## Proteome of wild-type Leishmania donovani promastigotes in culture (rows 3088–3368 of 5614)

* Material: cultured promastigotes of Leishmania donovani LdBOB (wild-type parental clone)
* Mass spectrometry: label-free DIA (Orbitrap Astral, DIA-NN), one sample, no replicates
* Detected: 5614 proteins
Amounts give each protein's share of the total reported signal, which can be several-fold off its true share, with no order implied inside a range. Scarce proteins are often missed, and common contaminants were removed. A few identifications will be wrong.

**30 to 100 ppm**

| symbol | protein name |
| --- | --- |
| CGC20_0855 | Uncharacterized protein |
| CGC20_0860 | Hypothetical_protein_conserved |
| CGC20_10515 | Derlin |
| CGC20_11715 | Hypothetical_protein_conserved |
| CGC20_13410 | 4-hydroxybenzoate polyprenyltransferase, mitochondrial |
| CGC20_13725 | BTB/POZ domain containing protein, putative |
| CGC20_13750 | Protein_transport_protein_SEC13_putative/GeneDB:L mjF.28.0650 |
| CGC20_13800 | Modifier of rudimentary (Mod(R)) family protein |
| CGC20_1420 | Hypothetical_protein_conserved |
| CGC20_14720 | Alpha/beta hydrolase family protein |
| CGC20_15365 | Hypothetical_protein_conserved |
| CGC20_16420 | Hypothetical_protein_conserved |
| CGC20_1700 | Uncharacterized protein |
| CGC20_17325 | Acetyltransferase (GNAT) family protein |
| CGC20_17765 | Hypothetical_protein_conserved |
| CGC20_18930 | Methylenetetrahydrofolate reductase |
| CGC20_19220 | Gtr1/RagA G protein conserved region family protein |
| CGC20_19290 | tRNA pseudouridine synthase TruD, putative |
| CGC20_19520 | Hypothetical_protein_conserved |
| CGC20_20825 | Programmed cell death protein 2, C-terminal putative domain containing protein, putative |
| CGC20_21260 | AP-3 complex subunit mu |
| CGC20_22530 | Dual specificity phosphatase, catalytic domain family protein |
| CGC20_23295 | Isochorismatase family protein |
| CGC20_23970 | Ornithine decarboxylase, putative |
| CGC20_24530 | Hypothetical_protein_conserved |
| CGC20_25795 | Exonuclease family protein |
| CGC20_26560 | Hypothetical_protein_conserved |
| CGC20_28165 | Small acidic protein |
| CGC20_28190 | Vacuolar protein sorting-associated protein 26 family protein |
| CGC20_28420 | Hypothetical_protein_conserved |
| CGC20_30210 | Hypothetical_protein_conserved |
| CGC20_30270 | Dolichol phosphate-mannose biosynthesis regulatory protein |
| CGC20_31180 | Hypothetical_protein_conserved |
| CGC20_32130 | 3-oxoacyl-(Acyl-carrier protein) reductase-like protein |
| CGC20_32145 | Aldo-keto reductase-like protein |
| CGC20_32445 | Paraflagellar rod family protein |
| CGC20_36775 | Hypothetical_protein_conserved |
| CGC20_37810 | Phenazine biosynthesis-like family protein |
| CGC20_39185 | Hypothetical_protein_conserved |
| CGC20_4050 | Endoplasmic Reticulum-Golgi Intermediate Compartment (ERGIC)/Endoplasmic reticulum vesicle transporter, putative |
| CGC20_4970 | Hypothetical_protein_conserved |
| CGC20_5315 | Protein kinase domain family protein |
| CGC20_5885 | Protein kinase domain family protein |
| CGC20_6260 | Hypothetical_protein_conserved |
| CGC20_6460 | Hypothetical_protein_conserved |
| CGC20_7940 | Mitochondrial import inner membrane translocase subunit TIM22 |
| CGC21_0170 | BAR domain-containing protein |
| CGC21_10055 | ThiF family protein |
| CGC21_10590 | Guanine nucleotide-binding protein subunit beta-like protein |
| CGC21_1090 | 4a-hydroxytetrahydrobiopterin dehydratase |
| CGC21_11075 | 3,2-trans-enoyl-CoA isomerase, mitochondrial, putative |
| CGC21_11440 | Uncharacterized protein |
| CGC21_11545 | Integral membrane protein |
| CGC21_12360 | Ribulokinase |
| CGC21_12645 | CAP-Gly domain/CRAL/TRIO domain containing protein, putative |
| CGC21_13010 | adenylate kinase |
| CGC21_13635 | Uncharacterized protein |
| CGC21_14150 | SRP54-type protein, GTPase domain family protein |
| CGC21_14540 | SET domain containing protein, putative |
| CGC21_15185 | Uncharacterized protein |
| CGC21_15395 | Stage V sporulation family protein |
| CGC21_15615 | CAF1 ribonuclease family protein |
| CGC21_15620 | Uncharacterized protein |
| CGC21_16300 | High-temperature-induced dauer-formation family protein |
| CGC21_16590 | Inositol-1,3,4-trisphosphate 5/6-kinase |
| CGC21_16620 | Phosphorylated CTD interacting factor 1 WW domain containing protein, putative |
| CGC21_18010 | CLC-type chloride channel, putative |
| CGC21_18030 | Hypothetical_protein_conserved |
| CGC21_18065 | propionyl-CoA carboxylase |
| CGC21_1835 | Cytochrome b5-like Heme/Steroid binding domain family protein |
| CGC21_19230 | Chromosome partition protein Smc |
| CGC21_19930 | E2 ubiquitin-conjugating enzyme |
| CGC21_2005 | Uncharacterized protein |
| CGC21_22960 | Uncharacterized protein |
| CGC21_24890 | Methyltransferase domain family protein |
| CGC21_25230 | Elongator complex protein 3 |
| CGC21_25240 | Uncharacterized protein |
| CGC21_25325 | ATP-dependent RNA helicase |
| CGC21_25330 | 2OG-Fe(II) oxygenase family protein |
| CGC21_26000 | 3'-5' exonuclease |
| CGC21_26020 | Uncharacterized protein |
| CGC21_26390 | Alpha-1,3/1,6-mannosyltransferase ALG2 |
| CGC21_27700 | FHA domain-containing protein |
| CGC21_28705 | mitogen-activated protein kinase kinase |
| CGC21_28745 | Acyltransferase family protein |
| CGC21_29590 | NUDIX domain containing protein, putative |
| CGC21_29660 | Deoxyhypusine synthase family protein |
| CGC21_29675 | Exportin-1/Importin-beta-like domain-containing protein |
| CGC21_30490 | Intraflagellar transport protein 43 family protein |
| CGC21_30745 | Divergent AAA domain family protein |
| CGC21_30750 | ethanolamine kinase |
| CGC21_30825 | Leucine Rich repeat family protein |
| CGC21_31260 | DnaJ domain family protein |
| CGC21_31315 | methylmalonyl-CoA mutase |
| CGC21_32045 | Uncharacterized protein |
| CGC21_32195 | Histone acetyltransferase subunit NuA4 family protein |
| CGC21_32315 | PQ loop repeat family protein |
| CGC21_32535 | Uncharacterized protein |
| CGC21_33560 | Sin-like protein conserved region family protein |
| CGC21_33835 | Major vault protein-like protein |
| CGC21_34660 | Hypothetical_protein_conserved |
| CGC21_35015 | Alpha/beta hydrolase family protein |
| CGC21_35265 | Uncharacterized protein |
| CGC21_36150 | BSD domain-containing protein |
| CGC21_36340 | Ankyrin repeats (3 copies) family protein |
| CGC21_36555 | SnoaL-like domain-containing protein |
| CGC21_36780 | Hypothetical_protein_conserved |
| CGC21_36910 | DEAD/DEAH box helicase family protein |
| CGC21_37935 | Expression-site associated gene (ESAG3), putative |
| CGC21_38150 | Uncharacterized protein |
| CGC21_38455 | Autophagocytosis associated protein (Atg3), N-terminal domain family protein |
| CGC21_4120 | Leucine Rich repeat family protein |
| CGC21_5185 | Vacuolar protein 14 C-terminal Fig4p binding family protein |
| CGC21_5565 | Uncharacterized protein |
| CGC21_6120 | Rhodanese-like domain containing protein, putative |
| CGC21_6185 | Uncharacterized protein |
| CGC21_6830 | Hypothetical_protein_conserved |
| CGC21_7745 | phosphatidylserine decarboxylase |
| CGC21_8055 | GDP-Man:Man(3)GlcNAc(2)-PP-Dol alpha-1,2-mannosyltransferase |
| CGC21_8475 | Uncharacterized protein |
| CGC21_9005 | Uncharacterized protein |
| CGC21_9235 | SURF1-like protein |
| KATNA1 | Katanin p60 ATPase-containing subunit A1 |
| LDBPK_010060 | Uncharacterized protein |
| LDBPK_010110 | Glutaredoxin-like protein |
| LDBPK_020150 | Phosphoglycan beta 1,3 galactosyltransferase |
| LDBPK_020730 | DNA-directed RNA polymerase III subunit RPC3 |
| LDBPK_021560 | Uncharacterized protein |
| LDBPK_030510 | Uncharacterized protein |
| LDBPK_040340 | MYND-type domain-containing protein |
| LDBPK_040510 | Huntingtin interacting protein (HIP), putative |
| LDBPK_044280 | Uncharacterized protein |
| LDBPK_050190 | Fip1 motif/Zinc finger C-x8-C-x5-C-x3-H type (And similar), putative |
| LDBPK_050230 | Hydrogenase, putative |
| LDBPK_050410 | Tetratricopeptide repeat family protein |
| LDBPK_050920 | Paraflagellar rod protein, putative |
| LDBPK_051130 | Uncharacterized protein |
| LDBPK_070920 | RRM domain-containing protein |
| LDBPK_071090 | Proteasome activator complex subunit 4 C-terminal domain-containing protein |
| LDBPK_071330 | Chorein N-terminal domain-containing protein |
| LDBPK_080490 | Hypothetical_protein_conserved |
| LDBPK_090390 | ubiquitinyl hydrolase 1 |
| LDBPK_091010 | Uncharacterized protein |
| LDBPK_091100 | Phospholipid:diacylglycerol acyltransferase, putative |
| LDBPK_100020 | Gryzun, trafficking through Golgi family protein |
| LDBPK_100140 | Uncharacterized protein |
| LDBPK_100400 | Folate/biopterin transporter, putative |
| LDBPK_100680 | Flagellar glycoprotein-like protein |
| LDBPK_110150 | Uncharacterized protein |
| LDBPK_110680 | Nodulin-like domain-containing protein |
| LDBPK_111170 | 60Kd inner membrane protein, putative |
| LDBPK_120560 | Tetratricopeptide repeat/TPR repeat, putative |
| LDBPK_120810 | VTT domain-containing protein |
| LDBPK_130970 | Uncharacterized protein |
| LDBPK_131370 | Mitochondrial DNA polymerase I protein D, putative |
| LDBPK_140810 | Uncharacterized protein |
| LDBPK_151470 | Mismatch repair protein MSH3, putative |
| LDBPK_160730 | Ubiquitin hydrolase, putative |
| LDBPK_161240 | CSC1/OSCA1-like 7TM region domain-containing protein |
| LDBPK_161490 | Dynein regulatory complex protein 10 |
| LDBPK_161580 | Uncharacterized protein |
| LDBPK_170290 | Regulator of chromosome condensation (RCC1) repeat, putative |
| LDBPK_170320 | NADH-ubiquinone oxidoreductase, mitochondrial, putative |
| LDBPK_170850 | Myb-like DNA-binding domain containing protein, putative |
| LDBPK_170860 | Uncharacterized protein |
| LDBPK_180360 | GPI-anchor transamidase subunit 8 (GPI8), putative |
| LDBPK_180480 | Uracil-DNA glycosylase |
| LDBPK_180490 | BTB/POZ domain containing protein, putative |
| LDBPK_181440 | Guanine nucleotide-binding protein subunit beta-like protein |
| LDBPK_181520 | Kinesin, putative |
| LDBPK_190350 | Lipoyl synthase, mitochondrial |
| LDBPK_190670 | U3 snoRNA-associated protein UTP11, putative |
| LDBPK_190690 | Kinesin, putative |
| LDBPK_190990 | tRNA pseudouridine synthase A-like protein |
| LDBPK_200330 | Leucine-rich repeat-containing protein |
| LDBPK_201140 | non-specific serine/threonine protein kinase |
| LDBPK_201560 | Non-specific serine/threonine protein kinase |
| LDBPK_210160 | Calpain, putative |
| LDBPK_210870 | Ras-related protein Rab-21 |
| LDBPK_211120 | aspartate--tRNA ligase |
| LDBPK_211190 | Programmed_cell_death_protein_2_C-inal_putative_d omain_containing_protein_putative/Pfam:PF04194 |
| LDBPK_211480 | Guanine nucleotide-binding protein subunit beta-like protein |
| LDBPK_211580 | SMC hinge domain-containing protein |
| LDBPK_212220 | Uncharacterized protein |
| LDBPK_221050 | Uncharacterized protein |
| LDBPK_221500 | CobW/HypB/UreG nucleotide-binding domain-containing protein |
| LDBPK_230240 | ATP-binding cassette protein subfamily C, member 2, putative |
| LDBPK_230360 | Uncharacterized protein |
| LDBPK_230430 | ATP-binding cassette protein subfamily G, member 5, putative |
| LDBPK_230660 | Poly(A)-specific ribonuclease PARN, putative |
| LDBPK_231140 | Uncharacterized protein |
| LDBPK_231950 | Pre-mRNA-splicing factor SYF1 |
| LDBPK_240500 | U2A'/phosphoprotein 32 family A C-terminal domain-containing protein |
| LDBPK_240900 | Hypothetical predicted transmembrane protein |
| LDBPK_241160 | Actin-interacting protein-like protein |
| LDBPK_241800 | Protein kinase, putative |
| LDBPK_250010 | Beta galactofuranosyl transferase |
| LDBPK_250610 | Uncharacterized protein |
| LDBPK_250770 | DNA repair protein, putative |
| LDBPK_251320 | Uncharacterized protein |
| LDBPK_252080 | Nephrocystin-4 |
| LDBPK_252130 | Helicase-like protein, putative |
| LDBPK_260260 | GTPase Der |
| LDBPK_260390 | Fe2OG dioxygenase domain-containing protein |
| LDBPK_260950 | non-specific serine/threonine protein kinase |
| LDBPK_261820 | Uncharacterized protein |
| LDBPK_261890 | DUF4460 domain-containing protein |
| LDBPK_270160 | SET domain containing protein, putative |
| LDBPK_270450 | Hypothetical_protein_conserved |
| LDBPK_270690 | WD domain, G-beta repeat family protein |
| LDBPK_270890 | Uncharacterized protein |
| LDBPK_271170 | Ubiquitin carboxyl-terminal hydrolase |
| LDBPK_271460 | Diacylglycerol acyltransferase, putative |
| LDBPK_272040 | MSP domain-containing protein |
| LDBPK_280050 | Dynein regulatory complex subunit 2 |
| LDBPK_280090 | ATP pyrophosphate-lyase |
| LDBPK_280440 | HIT zinc finger/Zinc finger C-x8-C-x5-C-x3-H type (And similar), putative |
| LDBPK_280560 | RAD50 DNA repair-like protein |
| LDBPK_280580 | DNA repair protein RAD51 homolog |
| LDBPK_280840 | RNA uridylyltransferase |
| LDBPK_281580 | ATPase, putative |
| LDBPK_283230 | Uncharacterized protein |
| LDBPK_290100 | WD domain, G-beta repeat family protein |
| LDBPK_290360 | Uncharacterized protein |
| LDBPK_290730 | Uncharacterized protein |
| LDBPK_290740 | Intergrin alpha chain protein |
| LDBPK_291320 | Ancestral coatomer element 1 Sec16/Sec31 domain-containing protein |
| LDBPK_291490 | Uncharacterized protein |
| LDBPK_292500 | Kinesin, putative |
| LDBPK_301460 | Guanine nucleotide-binding protein subunit beta-like protein |
| LDBPK_301790 | DNAJ domain protein, putative |
| LDBPK_301810 | Abnormal spindle-like microcephaly-associated protein ASH domain-containing protein |
| LDBPK_303570 | S-adenosylmethionine synthetase |
| LDBPK_310540 | tRNA:m(4)X modification enzyme TRM13 |
| LDBPK_310730 | ATP-dependent zinc metallopeptidase, putative |
| LDBPK_310780 | Uncharacterized protein |
| LDBPK_312960 | Protein kinase, putative |
| LDBPK_313270 | Uncharacterized protein |
| LDBPK_320610 | Uncharacterized protein |
| LDBPK_321870 | Uncharacterized protein |
| LDBPK_323080 | Tubulin--tyrosine ligase |
| LDBPK_323160 | Uncharacterized protein |
| LDBPK_323530 | Hypothetical_protein_conserved |
| LDBPK_323720 | Roadblock/LC7 domain containing protein, putative |
| LDBPK_330450 | Uncharacterized protein |
| LDBPK_330480 | Deoxyribodipyrimidine photo-lyase, putative |
| LDBPK_330780 | Guanine nucleotide-binding protein subunit beta-like protein |
| LDBPK_331060 | Calcium-transporting ATPase, putative |
| LDBPK_331110 | Alpha/beta hydrolase family protein |
| LDBPK_331160 | CW-type domain-containing protein |
| LDBPK_331190 | Integral membrane protein |
| LDBPK_332380 | RING-type domain-containing protein |
| LDBPK_332540 | Diphthamide synthesis protein |
| LDBPK_332580 | Uncharacterized protein |
| LDBPK_332770 | Dynein axonemal intermediate chain 4 |
| LDBPK_340390 | Conserved oligomeric Golgi complex subunit 6 |
| LDBPK_341240 | Putative ACR, YggU family, putative |
| LDBPK_341470 | Uncharacterized protein |
| LDBPK_342030 | RNA helicase |
| LDBPK_342220 | SEC7 domain-containing protein |
| LDBPK_342670 | Cytosolic carboxypeptidase-like protein 5 |
| LDBPK_343110 | Cytochrome p450-like protein |
| LDBPK_352330 | Uncharacterized protein |
| LDBPK_352350 | Uncharacterized protein |
| LDBPK_352740 | Uncharacterized protein |
| LDBPK_353260 | EF-hand domain-containing protein |
| LDBPK_354580 | Hypothetical_protein_conserved |
| LDBPK_355030 | Inositol phosphorylceramide synthase |
| LDBPK_360810 | Uncharacterized protein |
| LDBPK_361810 | Conserved oligomeric Golgi complex subunit 3 |
| LDBPK_362360 | Vacuolar protein sorting-associated protein 45-like protein |
| LDBPK_362390 | Guanylate kinase-like protein |
| LDBPK_362590 | Hypothetical_protein_conserved |
| LDBPK_362930 | Flagellar Member 1 |
| LDBPK_362980 | Phytochelatin synthase, putative |
| LDBPK_363030 | Abnormal spindle-like microcephaly-associated protein ASH domain-containing protein |
| LDBPK_363190 | Pre-mRNA branch site protein p14, putative |
| LDBPK_363300 | ADP-ribosylation factor GTPase activating protein, putative |
| LDBPK_365490 | Adaptin, putative |
| LDBPK_366200 | A distinct subfamily of CDD/CDA-like deaminases protein |
| LDBPK_366600 | Ubiquitin-protein ligase, putative |